**Homo sapiens C4orf54 (Uncharacterized protein C4orf54)**

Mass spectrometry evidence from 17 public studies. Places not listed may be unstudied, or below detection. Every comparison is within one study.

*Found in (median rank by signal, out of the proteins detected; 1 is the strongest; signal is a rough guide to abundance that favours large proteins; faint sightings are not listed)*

- adrenal gland	#1900 of 6300 (1 study)
- skeletal muscle	#1300 of 2800 (8 studies, middle half 830 to 1400)
- skeletal muscle fibers	#1300 of 2100 (2 studies, 990 to 1600)
- Merkel cell carcinoma xenograft tumor (Homo sapiens with Mus musculus)	#3000 of 11000 (1 study)
- heart left ventricle	#2600 of 6800 (2 studies, 2000 to 3100)
- soleus muscle	#3000 of 4700 (2 studies, 2000 to 4000)
- Ramos cells	#4600 of 6800 (1 study)

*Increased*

- ancestral SARS-CoV-2 (3 days) vs not infected — human Calu-3 lung adenocarcinoma cells — 1.8x (n=3)
- alpha variant SARS-CoV-2 (3 days) vs not infected — human Calu-3 lung adenocarcinoma cells — 1.6x (n=3)